Rattus norvegicus Peroxisomal ATPase PEX6 (Pex6) [P54777]

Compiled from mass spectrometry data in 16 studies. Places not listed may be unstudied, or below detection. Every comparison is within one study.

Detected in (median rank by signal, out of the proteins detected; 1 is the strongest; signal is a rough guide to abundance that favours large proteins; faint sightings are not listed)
  liver	no. 1700 of 3500 (7 studies, 1100 to 2600)
  kidney	no. 3100 of 7300 (3 studies, 1100 to 3500)
  heart	no. 3200 of 6700 (1 study)
  INS-1 832/13 cells	no. 2300 of 3200 (1 study)
  kidney tubules	no. 3100 of 5900 (1 study)
  INS-1E cells	no. 4900 of 10000 (1 study)
  glomerulus	no. 3800 of 6200 (1 study)
  heart primordium	no. 4700 of 7200 (1 study)
  hippocampus	no. 5100 of 8500 (2 studies, 4700 to 5500)

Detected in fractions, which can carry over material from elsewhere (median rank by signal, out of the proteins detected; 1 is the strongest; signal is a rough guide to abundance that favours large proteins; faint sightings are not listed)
  INS-1E cells, membranes	no. 2700 of 9300 (1 study)

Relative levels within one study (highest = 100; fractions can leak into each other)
  fractions of INS-1E cells: membranes 100, whole 38, nucleus 37, cytoplasm 8

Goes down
  cryoapplication spinal cord injury site vs intact (15 h) [spinal cord of adult Sprague-Dawley rats]: 3.2x (n=2)

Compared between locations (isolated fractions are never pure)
  cytoplasm vs total lysate [Rattus norvegicus INS-1E cells]: 7.1x lower (n=3)
  membrane fraction vs total lysate [Rattus norvegicus INS-1E cells]: 2.1x higher (n=3)